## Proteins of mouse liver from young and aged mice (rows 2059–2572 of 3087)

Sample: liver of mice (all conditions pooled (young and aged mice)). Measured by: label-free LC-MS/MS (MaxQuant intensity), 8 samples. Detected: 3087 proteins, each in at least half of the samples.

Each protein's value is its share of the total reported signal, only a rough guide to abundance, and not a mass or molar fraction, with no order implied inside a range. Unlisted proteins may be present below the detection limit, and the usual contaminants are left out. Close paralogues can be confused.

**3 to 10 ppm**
  Abca1 [P41233]
  Abcb8 [Q9CXJ4]
  Abcg2 [Q7TMS5]
  Abi1 [Q8CBW3]
  Acot7 [Q91V12]
  Acot8 [P58137]
  Ada [P03958]
  Adam10 [O35598]
  Adh4 [Q9QYY9]
  Adprs [Q8CG72]
  Adss1 [P28650]
  Afg3l1 [Q920A7]
  Aga [Q64191]
  Agfg2 [Q80WC7]
  Ago2 [Q8CJG0]
  Agpat3 [Q9D517]
  Agt [P11859]
  Akap9 [Q70FJ1]
  Alg2 [Q9DBE8]
  Als2 [Q920R0]
  Anxa3 [O35639]
  Ap1s1 [P61967]
  Apoa2 [P09813]
  Aqp9 [Q9JJJ3]
  Arglu1 [Q3UL36]
  Arhgap1 [Q5FWK3]
  Arl1 [P61211]
  Ascc3 [E9PZJ8]
  Aspscr1 [Q8VBT9]
  Atp1b3 [P97370]
  Atp5if1 [O35143]
  Atxn2 [O70305]
  Aup1 [P70295]
  Babam1 [Q3UI43]
  Bax [Q07813]
  Bcap29 [Q61334]
  Bcas2 [Q9D287]
  Bccip [Q9CWI3]
  Bdh2 [Q8JZV9]
  Bid [P70444]
  Birc6 [O88738]
  Bola2 [Q8BGS2]
  C5 [P06684]
  Ca8 [P28651]
  Cab39 [Q06138]
  Capg [P24452]
  Casp3 [P70677]
  Casp8 [O89110]
  Cbx3 [P23198]
  Ccdc124 [Q9D8X2]
  Ccdc22 [Q9JIG7]
  Ccdc25 [Q78PG9]
  Cd82 [P40237]
  Cdk5 [P49615]
  Cdk6 [Q64261]
  Cds2 [Q99L43]
  Chac2 [Q9CQG1]
  Chmp2a [Q9DB34]
  Chtop [Q9CY57]
  Ckap4 [Q8BMK4]
  Ckap5 [A2AGT5]
  Clcc1 [Q99LI2]
  Clip1 [Q922J3]
  Clmn [Q8C5W0]
  Cmc1 [Q9CPZ8]
  Coa3 [Q9D2R6]
  Coa7 [Q921H9]
  Col18a1 [P39061]
  Col4a2 [P08122]
  Col6a2 [Q02788]
  Colgalt1 [Q8K297]
  Comtd1 [Q8BIG7]
  Coq5 [Q9CXI0]
  Cox20 [Q9D7J4]
  Cpn2 [Q9DBB9]
  Cpsf1 [Q9EPU4]
  Creld2 [Q9CYA0]
  Crkl [P47941]
  Cryzl2 [Q3UNZ8]
  Csk [P41241]
  Csnk2a2 [O54833]
  Ctsl [P06797]
  Ctss [O70370]
  Cul2 [Q9D4H8]
  Cul5 [Q9D5V5]
  Cyp4a12b [A2A974]
  Cyp4f3 [Q99N16]
  Dag1 [Q62165]
  Dcaf11 [Q91VU6]
  Dcaf8 [Q8N7N5]
  Dcakd [Q8BHC4]
  Dcun1d1 [Q9QZ73]
  Ddah2 [Q99LD8]
  Dgat1 [Q9Z2A7]
  Dguok [Q9QX60]
  Dhcr24 [Q8VCH6]
  Dhrs11 [Q3U0B3]
  Dhrs7 [Q9CXR1]
  Dhrs7b [Q99J47]
  Dhx30 [Q99PU8]
  Dnajb12 [Q9QYI4]
  Dnajb4 [Q9D832]
  Dnph1 [Q80VJ3]
  Dpy19l1 [A6X919]
  Dtd2 [Q8BHA3]
  Dync1li1 [Q8R1Q8]
  Dynll2 [Q9D0M5]
  Dynlrb1 [P62627]
  Dysf [Q9ESD7]
  Ears2 [Q9CXJ1]
  Efl1 [Q8C0D5]
  Eif2b4 [Q61749]
  Elmo3 [Q8BYZ7]
  Emc10 [Q3TAS6]
  Emc4 [Q9CZX9]
  Epb41l2 [O70318]
  Eps15l1 [Q60902]
  Ermp1 [Q3UVK0]
  Ero1a [Q8R180]
  Esyt2 [Q3TZZ7]
  Etnk2 [A7MCT6]
  Eva1a [Q91WM6]
  Exosc4 [Q921I9]
  Ezr [P26040]
  Fam210a [Q8BGY7]
  Fetub [Q9QXC1]
  Fkbp15 [Q6P9Q6]
  Fkbp5 [Q64378]
  Frem1 [Q684R7]
  Gabarapl1 [Q8R3R8]
  Gak [Q99KY4]
  Galns [Q571E4]
  Gas2 [P11862]
  Gatd1 [Q8BFQ8]
  Gcc2 [Q8CHG3]
  Gfpt1 [P47856]
  Ghitm [Q91VC9]
  Glg1 [Q61543]
  Gnai3 [Q9DC51]
  Gnas [P63094]
  Gng12 [Q9DAS9]
  Gns [Q8BFR4]
  Golga4 [Q91VW5]
  Golim4 [Q8BXA1]
  Gosr2 [O35166]
  Grsf1 [Q8C5Q4]
  Gstm4 [Q8R5I6]
  H1-5 [P43276]
  Hectd1 [Q69ZR2]
  Hectd3 [Q3U487]
  Herc4 [Q6PAV2]
  Hgs [Q99LI8]
  Hmgb2 [P30681]
  Hnrnpul1 [Q8VDM6]
  Hook1 [Q8BIL5]
  Hspa2 [P17156]
  Hspb8 [Q9JK92]
  Icam1 [P13597]
  Ifih1 [Q8R5F7]
  Igbp1 [Q61249]
  Ilf3 [Q9Z1X4]
  Ilvbl [Q8BU33]
  Iscu [Q9D7P6]
  Isyna1 [Q9JHU9]
  Itpr2 [Q9Z329]
  Itprid2 [Q922B9]
  Jagn1 [Q5XKN4]
  Kif13a [Q9EQW7]
  Kif1c [O35071]
  Klc4 [Q9DBS5]
  Lamc1 [P02468]
  Lamp1 [P11438]
  Lamtor1 [Q9CQ22]
  Lancl1 [O89112]
  Lin7c [O88952]
  Lrrfip1 [Q3UZ39]
  Lsm3 [P62311]
  Lsm4 [Q9QXA5]
  Lsm8 [Q6ZWM4]
  Ltf [P08071]
  Lyn [P25911]
  Lyrm4 [Q8K215]
  Magoh/Magohb [P61327]
  Maip1 [Q8BHE8]
  Man2c1 [Q91W89]
  Map2k3 [O09110]
  Mbl1 [P39039]
  Memo1 [Q91VH6]
  Metap2 [O08663]
  Mfn1 [Q811U4]
  Mfn2 [Q80U63]
  Micos13 [Q8R404]
  Mindy1 [Q76LS9]
  Mipep [A6H611]
  Mmaa [Q8C7H1]
  Mob1b [Q8BPB0]
  Mpdu1 [Q9R0Q9]
  Mpv17 [P19258]
  Mrpl1 [Q99N96]
  Mrpl10 [Q3TBW2]
  Mrpl11 [Q9CQF0]
  Mrpl13 [Q9D1P0]
  Mrpl14 [Q9D1I6]
  Mrpl16 [Q99N93]
  Mrpl17 [Q9D8P4]
  Mrpl2 [Q9D773]
  Mrpl22 [Q8BU88]
  Mrpl23 [O35972]
  Mrpl24 [Q9CQ06]
  Mrpl28 [Q9D1B9]
  Mrpl3 [Q99N95]
  Mrpl37 [Q921S7]
  Mrpl39 [Q9JKF7]
  Mrpl45 [Q9D0Q7]
  Mrpl49 [Q9CQ40]
  Mrpl9 [Q99N94]
  Mrps10 [Q80ZK0]
  Mrps18b [Q99N84]
  Mrps2 [Q924T2]
  Mrps26 [Q80ZS3]
  Mrps28 [Q9CY16]
  Mrps7 [Q80X85]
  Msrb2 [Q78J03]
  Mta2 [Q9R190]
  Mtif2 [Q91YJ5]
  Mtor [Q9JLN9]
  Mtus1 [Q5HZI1]
  Mydgf [Q9CPT4]
  Myh10 [Q61879]
  Mylk [Q6PDN3]
  Myo1e [E9Q634]
  Nceh1 [Q8BLF1]
  Nckap1 [P28660]
  Ncstn [P57716]
  Nhlrc2 [Q8BZW8]
  Ninj1 [O70131]
  Nmi [O35309]
  Nqo1 [Q64669]
  Nsun2 [Q1HFZ0]
  Nub1 [P54729]
  Nubp2 [Q9R061]
  Nubpl [Q9CWD8]
  Nucks1 [Q80XU3]
  Nudt16 [Q6P3D0]
  Nudt2 [P56380]
  Nudt4 [Q8R2U6]
  Nup93 [Q8BJ71]
  Nutf2 [P61971]
  Ogfr [Q99PG2]
  Ogt [Q8CGY8]
  P01631 (Ig kappa chain V-II region 26-10)
  P06330 (Ig heavy chain V region AC38 205.12)
  Pafah1b1 [P63005]
  Pam16 [Q9CQV1]
  Parp14 [Q2EMV9]
  Parp4 [E9PYK3]
  Pcbd2 [Q9CZL5]
  Pcmtd1 [P59913]
  Pdcd10 [Q8VE70]
  Pdcd5 [P56812]
  Pef1 [Q8BFY6]
  Pepd [Q11136]
  Pex11a [Q9Z211]
  Pex3 [Q9QXY9]
  Pfdn2 [O70591]
  Pgap1 [Q3UUQ7]
  Pgghg [Q8BP56]
  Pgm2 [Q7TSV4]
  Phka2 [Q8BWJ3]
  Phpt1 [Q9DAK9]
  Pi4ka [E9Q3L2]
  Pik3ap1 [Q9EQ32]
  Pla2g15 [Q8VEB4]
  Plbd2 [Q3TCN2]
  Pnn [O35691]
  Pnpla8 [Q8K1N1]
  Ppox [P51175]
  Ppp2r1b [Q7TNP2]
  Ppp2r2a [Q6P1F6]
  Ppp5c [Q60676]
  Ppp6r1 [Q7TSI3]
  Ppp6r3 [Q922D4]
  Prkaa2 [Q8BRK8]
  Prkacb [P68181]
  Prkag1 [O54950]
  Prkra [Q9WTX2]
  Prorsd1 [Q9D820]
  Prpf40a [Q9R1C7]
  Prxl2b [Q9DB60]
  Psip1 [Q99JF8]
  Psmf1 [Q8BHL8]
  Psmg1 [Q9JK23]
  Psph [Q99LS3]
  Ptgs1 [P22437]
  Ptpmt1 [Q66GT5]
  Ptpn11 [P35235]
  Ptprf [A2A8L5]
  Puf60 [Q3UEB3]
  Pxmp4 [Q9JJW0]
  Pxn [Q8VI36]
  Pygb [Q8CI94]
  Q8WUR0 (Protein C19orf12 homolog)
  Q9CYS6 (Uncharacterized protein C2orf72 homolog)
  Qki [Q9QYS9]
  Rab32 [Q9CZE3]
  Raly [Q64012]
  Rangap1 [P46061]
  Rbbp6 [P97868]
  Rbm39 [Q8VH51]
  Rbpms2 [Q8VC52]
  Rbx1 [P62878]
  Rexo2 [Q9D8S4]
  Rhog [P84096]
  Rhot2 [Q8JZN7]
  Rilp [Q5ND29]
  Rnaset2b/Rnaset2a [C0HKG6]
  Rnf114 [Q9ET26]
  Rpl22l1 [Q9D7S7]
  Rprd1b [Q9CSU0]
  S100a13 [P97352]
  Sae1 [Q9R1T2]
  Safb [D3YXK2]
  Sap18 [O55128]
  Sars2 [Q9JJL8]
  Sbds [P70122]
  Scd1/Scd3/Scd2 [P13516]
  Sco2 [Q8VCL2]
  Scrib [Q80U72]
  Selenof [Q9ERR7]
  Serhl [Q9EPB5]
  Serpinh1 [P19324]
  Setd3 [Q91WC0]
  Sf3b6 [P59708]
  Sirt3 [Q8R104]
  Slc25a21 [Q8BZ09]
  Slc25a23 [Q6GQS1]
  Slc25a4 [P48962]
  Slc25a45 [Q8CFJ7]
  Slc2a9 [Q3T9X0]
  Slc3a2 [P10852]
  Slc4a4 [O88343]
  Slc67a1 [Q78KK3]
  Smarca5 [Q91ZW3]
  Snf8 [Q9CZ28]
  Snrpb2 [Q9CQI7]
  Snrpg [P62309]
  Snx1 [Q9WV80]
  Snx6 [Q6P8X1]
  Sod3 [O09164]
  Son [Q9QX47]
  Sorbs1 [Q62417]
  Spag9 [Q58A65]
  Spryd4 [Q91WK1]
  Sra1 [Q80VJ2]
  Srd5a1 [Q68FF9]
  Srp14 [P16254]
  Srsf10 [Q9R0U0]
  Srsf6 [Q3TWW8]
  Stim1 [P70302]
  Stx18 [Q8VDS8]
  Sub1 [P11031]
  Supt16h [Q920B9]
  Supt6h [Q62383]
  Swap70 [Q6A028]
  Syne1 [Q6ZWR6]
  Tagln [P37804]
  Tango2 [P54797]
  Taok3 [Q8BYC6]
  Tap1 [P21958]
  Tap2 [P36371]
  Tat [Q8QZR1]
  Tbc1d15 [Q9CXF4]
  Tcerg1 [Q8CGF7]
  Tep1 [P97499]
  Thtpa [Q8JZL3]
  Tial1 [P70318]
  Timm23 [Q9WTQ8]
  Timm9 [Q9WV98]
  Tm7sf2 [Q71KT5]
  Tm9sf4 [Q8BH24]
  Tmem109 [Q3UBX0]
  Tmem11 [Q8BK08]
  Tmem135 [Q9CYV5]
  Tmem33 [Q9CR67]
  Tns2 [Q8CGB6]
  Tom1 [O88746]
  Tomm40 [Q9QYA2]
  Tomm6 [Q9CQN3]
  Tor1aip1 [Q921T2]
  Tpd52 [Q62393]
  Tpk1 [Q9R0M5]
  Tprkb [Q8QZZ7]
  Trappc3 [O55013]
  Trnt1 [Q8K1J6]
  Txndc15 [Q6P6J9]
  Uap1 [Q91YN5]
  Uap1l1 [Q3TW96]
  Uba5 [Q8VE47]
  Ubap2l [Q80X50]
  Ube2d3/Ube2d2b [P61079]
  Ube2g1 [P62254]
  Ube2g2 [P60605]
  Ube2i [P63280]
  Ube2m [P61082]
  Ube2v2 [Q9D2M8]
  Ubfd1 [Q78JW9]
  Ubl4a [P21126]
  Ubr3 [Q5U430]
  Ufd1 [P70362]
  Ufsp2 [Q99K23]
  Ugt1a9 [Q62452]
  Ugt3a1 [Q3UP75]
  Usp15 [Q8R5H1]
  Usp24 [B1AY13]
  Usp33 [Q8R5K2]
  Usp7 [Q6A4J8]
  Vamp8 [O70404]
  Vbp1 [P61759]
  Vnn1 [Q9Z0K8]
  Vps11 [Q91W86]
  Vps26a [P40336]
  Vps26b [Q8C0E2]
  Vps28 [Q9D1C8]
  Vps36 [Q91XD6]
  Vti1b [O88384]
  Washc4 [Q3UMB9]
  Wdr11 [Q8K1X1]
  Xpnpep3 [B7ZMP1]
  Xrn2 [Q9DBR1]
  Yme1l1 [O88967]
  Zw10 [O54692]

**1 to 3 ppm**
  Actl6a [Q9Z2N8]
  Ank1 [Q02357]
  Ap3s1 [Q9DCR2]
  Apoh [Q01339]
  Aqr [Q8CFQ3]
  Arfgef1 [G3X9K3]
  Atp6v1c1 [Q9Z1G3]
  Bcs1l [Q9CZP5]
  Bin1 [O08539]
  Bnip3 [O55003]
  C1s1/C1s2 [Q8CG14]
  C8b [Q8BH35]
  Ccdc93 [Q7TQK5]
  Cd2ap [Q9JLQ0]
  Cdipt [Q8VDP6]
  Chmp1a [Q921W0]
  Chpt1 [Q8C025]
  Cog1 [Q9Z160]
  Commd2 [Q8BXC6]
  Cul3 [Q9JLV5]
  Cuta [Q9CQ89]
  Cutc [Q9D8X1]
  Dctn3 [Q9Z0Y1]
  Dnaja4 [Q9JMC3]
  Etfrf1 [Q91V16]
  Fadd [Q61160]
  Fam98b [Q80VD1]
  Fat3 [Q8BNA6]
  Fhit [O89106]
  Gltpd2 [Q8K0R6]
  Gsdmd [Q9D8T2]
  Gstm5 [P48774]
  H1-1 [P43275]
  Hmgb3 [O54879]
  Hnrnpdl [Q9Z130]
  Hypk [Q9CR41]
  Insr [P15208]
  Ipo4 [Q8VI75]
  Isg15 [Q64339]
  Itga9 [B8JK39]
  Itgal [P24063]
  Itih3 [Q61704]
  Man2b2 [O54782]
  Mrpl47 [Q8K2Y7]
  Mrpl53 [Q9D1H8]
  Mrpl58 [Q8R035]
  Mrps6 [P58064]
  Mtch1 [Q791T5]
  Mvd [Q99JF5]
  Npc1 [O35604]
  Nup214 [Q80U93]
  Ormdl2/Ormdl1 [Q9CQZ0]
  Os9 [Q8K2C7]
  P01646 (Ig kappa chain V-V region HP 123E6)
  Palld [Q9ET54]
  Pde2a [Q922S4]
  Pds5b [Q4VA53]
  Pgpep1 [Q9ESW8]
  Pmvk [Q9D1G2]
  Ppm1g [Q61074]
  Ppp2r5a [Q6PD03]
  Rab24 [P35290]
  Rock2 [P70336]
  Rras2 [P62071]
  Sdhaf2 [Q8C6I2]
  Sec16b [Q91XT4]
  Serpina3n [Q91WP6]
  Sgk2 [Q9QZS5]
  Sgpp1 [Q9JI99]
  Sh3glb1 [Q9JK48]
  Shtn1 [Q8K2Q9]
  Snrpf [P62307]
  Stard9 [Q80TF6]
  Supt5h [O55201]
  Tars2 [Q3UQ84]
  Tbcb [Q9D1E6]
  Thop1 [Q8C1A5]
  Tm9sf3 [Q9ET30]
  Tmlhe [Q91ZE0]
  U2surp [Q6NV83]
  Usp19 [Q3UJD6]
  Xpo7 [Q9EPK7]
  Zc3h15 [Q3TIV5]